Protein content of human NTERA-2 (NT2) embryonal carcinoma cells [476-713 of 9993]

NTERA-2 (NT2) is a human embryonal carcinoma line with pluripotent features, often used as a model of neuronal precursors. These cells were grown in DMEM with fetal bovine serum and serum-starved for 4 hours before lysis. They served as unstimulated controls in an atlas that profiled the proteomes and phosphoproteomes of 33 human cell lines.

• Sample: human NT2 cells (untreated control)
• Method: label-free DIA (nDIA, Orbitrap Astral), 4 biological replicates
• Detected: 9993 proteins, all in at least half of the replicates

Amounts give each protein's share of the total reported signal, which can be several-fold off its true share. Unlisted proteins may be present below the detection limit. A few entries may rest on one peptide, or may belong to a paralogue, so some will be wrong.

476. DHX15, ATP-dependent RNA helicase DHX15; 0.036%
477. DDB1, DNA damage-binding protein 1; 0.036%
478. MCM6, DNA replication licensing factor MCM6; 0.036%
479. DHCR24, Delta(24)-sterol reductase; 0.036%
480. SLC2A1, Solute carrier family 2, facilitated glucose transporter member 1; 0.036%
481. NPEPPS, Puromycin-sensitive aminopeptidase; 0.036%
482. PSMD14, 26S proteasome non-ATPase regulatory subunit 14; 0.036%
483. FKBP1A, Peptidyl-prolyl cis-trans isomerase FKBP1A; 0.036%
484. PDHA1, Pyruvate dehydrogenase E1 component subunit alpha, somatic form, mitochondrial; 0.036%
485. PSMB6, Proteasome subunit beta type-6; 0.036%
486. ACTR2, Actin-related protein 2; 0.036%
487. CYB5B, Cytochrome b5 type B; 0.036%
488. RHOA, Transforming protein RhoA; 0.036%
489. TOP2A, DNA topoisomerase 2-alpha; 0.036%
490. PFDN2, Prefoldin subunit 2; 0.036%
491. IPO7, Importin-7; 0.035%
492. YARS1, Tyrosine--tRNA ligase, cytoplasmic; 0.035%
493. YWHAH, 14-3-3 protein eta; 0.035%
494. EZR, Ezrin; 0.035%
495. EIF3A, Eukaryotic translation initiation factor 3 subunit A; 0.035%
496. ATP5PB, ATP synthase peripheral stalk subunit b, mitochondrial; 0.035%
497. EDF1, Endothelial differentiation-related factor 1; 0.035%
498. IQGAP1, Ras GTPase-activating-like protein IQGAP1; 0.035%
499. SNRPN, Small nuclear ribonucleoprotein-associated protein N; 0.035%
500. CNDP2, Cytosolic non-specific dipeptidase; 0.035%
501. MCM7, DNA replication licensing factor MCM7; 0.035%
502. CSNK2A1, Casein kinase II subunit alpha; 0.035%
503. DSTN, Destrin; 0.035%
504. UQCRC2, Cytochrome b-c1 complex subunit 2, mitochondrial; 0.035%
505. RCC2, Protein RCC2; 0.035%
506. SUGT1, Protein SGT1 homolog; 0.035%
507. PTGES3, Prostaglandin E synthase 3; 0.035%
508. SND1, Staphylococcal nuclease domain-containing protein 1; 0.035%
509. LTA4H, Leukotriene A-4 hydrolase; 0.035%
510. DPPA4, Developmental pluripotency-associated protein 4; 0.035%
511. SNU13, NHP2-like protein 1; 0.035%
512. RUVBL2, RuvB-like 2; 0.034%
513. RPS6, Small ribosomal subunit protein eS6; 0.034%
514. CAPN1, Calpain-1 catalytic subunit; 0.034%
515. CLTA, Clathrin light chain A; 0.034%
516. ABRACL, Costars family protein ABRACL; 0.034%
517. DDX47, Probable ATP-dependent RNA helicase DDX47; 0.034%
518. TUBB3, Tubulin beta-3 chain; 0.034%
519. IDH2, Isocitrate dehydrogenase [NADP], mitochondrial; 0.034%
520. HSPH1, Heat shock protein 105 kDa; 0.034%
521. USP14, Ubiquitin carboxyl-terminal hydrolase 14; 0.034%
522. PSMD3, 26S proteasome non-ATPase regulatory subunit 3; 0.034%
523. VAT1, Synaptic vesicle membrane protein VAT-1 homolog; 0.034%
524. MYL12B/MYL12A, Myosin regulatory light chain 12B; 0.034%
525. MYL9, Myosin regulatory light polypeptide 9; 0.033%
526. STAG3, Cohesin subunit SA-3; 0.033%
527. HMGB2, High mobility group protein B2; 0.033%
528. CAPRIN1, Caprin-1; 0.033%
529. EIF1B, Eukaryotic translation initiation factor 1b; 0.033%
530. REEP5, Receptor expression-enhancing protein 5; 0.033%
531. ZYX, Zyxin; 0.033%
532. SF3B1, Splicing factor 3B subunit 1; 0.033%
533. MLEC, Malectin; 0.033%
534. LMNB1, Lamin-B1; 0.033%
535. DDX17, Probable ATP-dependent RNA helicase DDX17; 0.033%
536. MT-ATP6, ATP synthase F(0) complex subunit a; 0.033%
537. UBE2K, Ubiquitin-conjugating enzyme E2 K; 0.033%
538. DNM1L, Dynamin-1-like protein; 0.033%
539. MCM3, DNA replication licensing factor MCM3; 0.033%
540. SRM, Spermidine synthase; 0.032%
541. PSMB7, Proteasome subunit beta type-7; 0.032%
542. EIF5B, Eukaryotic translation initiation factor 5B; 0.032%
543. RTCB, RNA-splicing ligase RtcB homolog; 0.032%
544. LYPLA1, Acyl-protein thioesterase 1; 0.032%
545. U2SURP, U2 snRNP-associated SURP motif-containing protein; 0.032%
546. PRPF19, Pre-mRNA-processing factor 19; 0.032%
547. TXNDC12, Thioredoxin domain-containing protein 12; 0.032%
548. SYPL1, Synaptophysin-like protein 1; 0.032%
549. DDX3X, ATP-dependent RNA helicase DDX3X; 0.032%
550. TARDBP, TAR DNA-binding protein 43; 0.032%
551. ADSS2, Adenylosuccinate synthetase isozyme 2; 0.032%
552. RPS27L, Ribosomal protein eS27-like; 0.032%
553. HMGN1, Non-histone chromosomal protein HMG-14; 0.032%
554. PSMA7, Proteasome subunit alpha type-7; 0.032%
555. PSMA2, Proteasome subunit alpha type-2; 0.032%
556. IGF2BP3, Insulin-like growth factor 2 mRNA-binding protein 3; 0.032%
557. BLVRA, Biliverdin reductase A; 0.031%
558. CTBP2, C-terminal-binding protein 2; 0.031%
559. SF3A1, Splicing factor 3A subunit 1; 0.031%
560. EIF3C, Eukaryotic translation initiation factor 3 subunit C; 0.031%
561. DPY30, Protein dpy-30 homolog; 0.031%
562. GARS1, Glycine--tRNA ligase; 0.031%
563. PSMC4, 26S proteasome regulatory subunit 6B; 0.031%
564. FILIP1L, Filamin A-interacting protein 1-like; 0.031%
565. ATP5F1C, ATP synthase F(1) complex subunit gamma, mitochondrial; 0.031%
566. HYOU1, Hypoxia up-regulated protein 1; 0.031%
567. MARS1, Methionine--tRNA ligase, cytoplasmic; 0.031%
568. SYNE1, Nesprin-1; 0.031%
569. MYH9, Myosin-9; 0.031%
570. PSMD9, 26S proteasome non-ATPase regulatory subunit 9; 0.031%
571. SNRPA, U1 small nuclear ribonucleoprotein A; 0.031%
572. PLS3, Plastin-3; 0.031%
573. NOP2, 28S rRNA (cytosine(4447)-C(5))-methyltransferase; 0.031%
574. MCM5, DNA replication licensing factor MCM5; 0.031%
575. RBBP4, Histone-binding protein RBBP4; 0.031%
576. PPA1, Inorganic pyrophosphatase; 0.031%
577. SNRPGP15, Putative small nuclear ribonucleoprotein G-like protein 15; 0.031%
578. NFYB, Nuclear transcription factor Y subunit beta; 0.031%
579. CNIH4, Protein cornichon homolog 4; 0.031%
580. ITGB6, Integrin beta-6; 0.031%
581. H1-10, Histone H1.10; 0.031%
582. CPSF6, Cleavage and polyadenylation specificity factor subunit 6; 0.031%
583. FH, Fumarate hydratase, mitochondrial; 0.03%
584. ARHGDIA, Rho GDP-dissociation inhibitor 1; 0.03%
585. OLA1, Obg-like ATPase 1; 0.03%
586. TXNL1, Thioredoxin-like protein 1; 0.03%
587. IGF2BP2, Insulin-like growth factor 2 mRNA-binding protein 2; 0.03%
588. HSPA6, Heat shock 70 kDa protein 6; 0.03%
589. COPA, Coatomer subunit alpha; 0.03%
590. SSR4, Translocon-associated protein subunit delta; 0.03%
591. UBE2N, Ubiquitin-conjugating enzyme E2 N; 0.03%
592. DNAJC8, DnaJ homolog subfamily C member 8; 0.03%
593. NARS1, Asparagine--tRNA ligase, cytoplasmic; 0.03%
594. NOLC1, Nucleolar and coiled-body phosphoprotein 1; 0.03%
595. COX5A, Cytochrome c oxidase subunit 5A, mitochondrial; 0.03%
596. FABP5, Fatty acid-binding protein 5; 0.03%
597. GNL3, Guanine nucleotide-binding protein-like 3; 0.03%
598. RPL22, Large ribosomal subunit protein eL22; 0.03%
599. ARPC2, Actin-related protein 2/3 complex subunit 2; 0.03%
600. CAD, Multifunctional protein CAD; 0.029%
601. BLMH, Bleomycin hydrolase; 0.029%
602. ACAT1, Acetyl-CoA acetyltransferase, mitochondrial; 0.029%
603. RAP1B, Ras-related protein Rap-1b; 0.029%
604. PSMC6, 26S proteasome regulatory subunit 10B; 0.029%
605. SEPTIN7, Septin-7; 0.029%
606. GTF2I, General transcription factor II-I; 0.029%
607. CALU, Calumenin; 0.029%
608. CDC42, Cell division control protein 42 homolog; 0.029%
609. EIF3B, Eukaryotic translation initiation factor 3 subunit B; 0.029%
610. HM13, Signal peptide peptidase; 0.029%
611. ABCF1, ATP-binding cassette sub-family F member 1; 0.029%
612. ETF1, Eukaryotic peptide chain release factor subunit 1; 0.029%
613. DDX1, ATP-dependent RNA helicase DDX1; 0.029%
614. ACTN4, Alpha-actinin-4; 0.028%
615. HSD17B4, Peroxisomal multifunctional enzyme type 2; 0.028%
616. NHERF1, Na(+)/H(+) exchange regulatory cofactor NHE-RF1; 0.028%
617. SRRM2, Serine/arginine repetitive matrix protein 2; 0.028%
618. TOP1, DNA topoisomerase 1; 0.028%
619. CKM, Creatine kinase M-type; 0.028%
620. HDGFL2, Hepatoma-derived growth factor-related protein 2; 0.028%
621. DDX50, ATP-dependent RNA helicase DDX50; 0.028%
622. U2AF1, Splicing factor U2AF 35 kDa subunit; 0.028%
623. HK1, Hexokinase-1; 0.028%
624. YBX3, Y-box-binding protein 3; 0.028%
625. SPTAN1, Spectrin alpha chain, non-erythrocytic 1; 0.028%
626. AARS1, Alanine--tRNA ligase, cytoplasmic; 0.028%
627. NUP93, Nuclear pore complex protein Nup93; 0.028%
628. UQCR10, Cytochrome b-c1 complex subunit 9; 0.028%
629. BCLAF1, Bcl-2-associated transcription factor 1; 0.028%
630. LAP3, Cytosol aminopeptidase; 0.028%
631. GNB2, Guanine nucleotide-binding protein G(I)/G(S)/G(T) subunit beta-2; 0.028%
632. COPZ1, Coatomer subunit zeta-1; 0.028%
633. MACROH2A1, Core histone macro-H2A.1; 0.028%
634. TRA2B, Transformer-2 protein homolog beta; 0.028%
635. PSIP1, PC4 and SFRS1-interacting protein; 0.028%
636. EIF2S3, Eukaryotic translation initiation factor 2 subunit 3; 0.028%
637. CIRBP, Cold-inducible RNA-binding protein; 0.028%
638. PCNP, PEST proteolytic signal-containing nuclear protein; 0.028%
639. RBM14, RNA-binding protein 14; 0.028%
640. DDX6, Probable ATP-dependent RNA helicase DDX6; 0.027%
641. MAPRE1, Microtubule-associated protein RP/EB family member 1; 0.027%
642. SUPT16H, FACT complex subunit SPT16; 0.027%
643. TMSB15B, Thymosin beta-15B; 0.027%
644. DEK, Protein DEK; 0.027%
645. PRPS2, Ribose-phosphate pyrophosphokinase 2; 0.027%
646. SAFB2, Scaffold attachment factor B2; 0.027%
647. CKAP4, Cytoskeleton-associated protein 4; 0.027%
648. COPE, Coatomer subunit epsilon; 0.027%
649. TSN, Translin; 0.027%
650. RANBP1, Ran-specific GTPase-activating protein; 0.027%
651. RAB6B, Ras-related protein Rab-6B; 0.027%
652. GLOD4, Glyoxalase domain-containing protein 4; 0.027%
653. EIF1AY, Eukaryotic translation initiation factor 1A, Y-chromosomal; 0.027%
654. TMSB10, Thymosin beta-10; 0.027%
655. KARS1, Lysine--tRNA ligase; 0.027%
656. RAC1, Ras-related C3 botulinum toxin substrate 1; 0.027%
657. PFDN6, Prefoldin subunit 6; 0.027%
658. ATP5MG, ATP synthase F(0) complex subunit g, mitochondrial; 0.027%
659. TCEA1, Transcription elongation factor A protein 1; 0.027%
660. TPT1, Translationally-controlled tumor protein; 0.027%
661. VARS1, Valine--tRNA ligase; 0.026%
662. SF3A3, Splicing factor 3A subunit 3; 0.026%
663. GLUD1, Glutamate dehydrogenase 1, mitochondrial; 0.026%
664. CTNNA1, Catenin alpha-1; 0.026%
665. TARS1, Threonine--tRNA ligase 1, cytoplasmic; 0.026%
666. LRRC47, Leucine-rich repeat-containing protein 47; 0.026%
667. HSD17B12, Very-long-chain 3-oxoacyl-CoA reductase; 0.026%
668. PGM1, Phosphoglucomutase-1; 0.026%
669. STT3A, Dolichyl-diphosphooligosaccharide--protein glycosyltransferase subunit STT3A; 0.026%
670. HMGB3, High mobility group protein B3; 0.026%
671. L1TD1, LINE-1 type transposase domain-containing protein 1; 0.026%
672. PPP1CC, Serine/threonine-protein phosphatase PP1-gamma catalytic subunit; 0.026%
673. CTPS1, CTP synthase 1; 0.026%
674. RARS1, Arginine--tRNA ligase, cytoplasmic; 0.026%
675. DYNC1H1, Cytoplasmic dynein 1 heavy chain 1; 0.026%
676. PSMA6, Proteasome subunit alpha type-6; 0.026%
677. GET3, ATPase GET3; 0.025%
678. LARS1, Leucine--tRNA ligase, cytoplasmic; 0.025%
679. ATP5PD, ATP synthase peripheral stalk subunit d, mitochondrial; 0.025%
680. MSH6, DNA mismatch repair protein Msh6; 0.025%
681. ACTR3, Actin-related protein 3; 0.025%
682. SCP2, Sterol carrier protein 2; 0.025%
683. MKI67, Proliferation marker protein Ki-67; 0.025%
684. TMCO1, Calcium load-activated calcium channel; 0.025%
685. CTTN, Src substrate cortactin; 0.025%
686. PDCD6IP, Programmed cell death 6-interacting protein; 0.025%
687. EIF5, Eukaryotic translation initiation factor 5; 0.025%
688. SRSF11, Serine/arginine-rich splicing factor 11; 0.025%
689. AHSA1, Activator of 90 kDa heat shock protein ATPase homolog 1; 0.025%
690. EIF3F, Eukaryotic translation initiation factor 3 subunit F; 0.025%
691. RPS26, Small ribosomal subunit protein eS26; 0.025%
692. SRP14, Signal recognition particle 14 kDa protein; 0.025%
693. EIF2S1, Eukaryotic translation initiation factor 2 subunit 1; 0.025%
694. EIF3H, Eukaryotic translation initiation factor 3 subunit H; 0.025%
695. PFN2, Profilin-2; 0.025%
696. ADSL, Adenylosuccinate lyase; 0.025%
697. AKR1B1, Aldo-keto reductase family 1 member B1; 0.025%
698. SLC16A1, Monocarboxylate transporter 1; 0.025%
699. SNRNP70, U1 small nuclear ribonucleoprotein 70 kDa; 0.025%
700. SLC3A2, Amino acid transporter heavy chain SLC3A2; 0.025%
701. PAK1, Serine/threonine-protein kinase PAK 1; 0.025%
702. CCAR2, Cell cycle and apoptosis regulator protein 2; 0.025%
703. ARCN1, Coatomer subunit delta; 0.025%
704. SRSF6, Serine/arginine-rich splicing factor 6; 0.025%
705. CDC37, Hsp90 co-chaperone Cdc37; 0.025%
706. CNN3, Calponin-3; 0.025%
707. SLC1A5, Neutral amino acid transporter B(0); 0.025%
708. COPB2, Coatomer subunit beta'; 0.024%
709. AHCYL1, S-adenosylhomocysteine hydrolase-like protein 1; 0.024%
710. NAMPT, Nicotinamide phosphoribosyltransferase; 0.024%
711. ASNS, Asparagine synthetase [glutamine-hydrolyzing]; 0.024%
712. EIF3L, Eukaryotic translation initiation factor 3 subunit L; 0.024%
713. ERH, Enhancer of rudimentary homolog; 0.024%